## Metabolites identified in Liubao dark tea leaves (Camellia sinensis)

Liubao tea is a dark tea from Guangxi that is piled, fermented by microbes and aged. Fungi take part in its processing. Metabolites were identified by LC-MS/MS spectral library matching, using samples from different producers and storage times.

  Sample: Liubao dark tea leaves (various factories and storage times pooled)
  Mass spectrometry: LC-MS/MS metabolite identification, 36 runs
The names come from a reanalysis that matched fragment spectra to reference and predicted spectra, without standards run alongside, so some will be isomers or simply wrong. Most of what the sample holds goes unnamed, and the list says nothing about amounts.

compound	runs_found_in
Glycerophosphocholine	36/36
Gallic acid	35/36
Guanine	35/36
Quinic acid	26/36
Thymine	20/36
Epicatechin	14/36
N-Acetylglutamic acid	13/36
Teadenol A	11/36
Phosphocholine	10/36
Tryptophan	5/36
Dihydroactinidiolide	4/36
Loliolide	4/36
Uracil	3/36
4-Guanidinobutanoic acid	2/36
Aspartic acid	2/36
Neoechinulin A	2/36
Proline	2/36

Neoechinulin A, an indole alkaloid made by Eurotium and Aspergillus fungi, was matched in a few runs, consistent with fungal fermentation. Teadenol A, another compound tied to fungal fermentation of tea, was also identified. Nucleobases such as guanine, thymine and uracil were matched alongside the tea phenolics gallic acid and epicatechin.